OsJ_08514 (YbaK/aminoacyl-tRNA synthetase-associated domain-containing protein), Oryza sativa [B9F3F2]

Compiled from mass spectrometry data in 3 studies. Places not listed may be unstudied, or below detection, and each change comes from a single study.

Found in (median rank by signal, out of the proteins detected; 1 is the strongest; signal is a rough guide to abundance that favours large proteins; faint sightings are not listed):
- cultured cells — no. 320 of 1900 (1 study)
- seed — no. 940 of 6000 (1 study)
- leaf — no. 2900 of 7700 (2 studies, 2200 to 3600)

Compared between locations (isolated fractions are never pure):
- seed vs leaf [Oryza sativa]: 3.2x higher (n=3)